## Rattus norvegicus Diaphanous-related formin 2 (Diaph2)

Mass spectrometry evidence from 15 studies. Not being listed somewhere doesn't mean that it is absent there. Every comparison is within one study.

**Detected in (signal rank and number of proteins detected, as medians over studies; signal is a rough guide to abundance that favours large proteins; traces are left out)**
- cultured neuronal cells: no. 1100 of 6300 (1 study)
- NR8383 cells: no. 1900 of 6000 (1 study)
- submandibular gland: no. 1900 of 4700 (1 study)
- lung: no. 2500 of 7600 (2 studies, 1800 to 3200)
- spinal cord: no. 3100 of 7100 (1 study)
- kidney: no. 3300 of 7300 (3 studies, 3000 to 3400)
- liver: no. 2400 of 3700 (3 studies, 1500 to 2400)
- INS-1E cells: no. 5000 of 10000 (1 study)
- kidney tubules: no. 3800 of 5900 (1 study)
- frontal cortex: no. 4200 of 6700 (1 study)
- neurointermediate lobe of pituitary: no. 4700 of 7800 (1 study)
- glomerulus: no. 4300 of 6200 (1 study)

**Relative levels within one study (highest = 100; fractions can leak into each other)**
- fractions of INS-1E cells: cytoplasm 100, whole 34, nucleus 7, membranes 7

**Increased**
- neonatal rat ventricular myocytes in culture | Tbx18 transduction vs GFP transduction | 1.4x (n=5)

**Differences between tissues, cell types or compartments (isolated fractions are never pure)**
- Rattus norvegicus INS-1E cells | cytoplasm vs total lysate | 2.1x higher (n=3)
- Rattus norvegicus INS-1E cells | membrane fraction vs total lysate | 5.8x lower (n=3)
- Rattus norvegicus INS-1E cells | nucleus vs total lysate | 4.8x lower (n=3)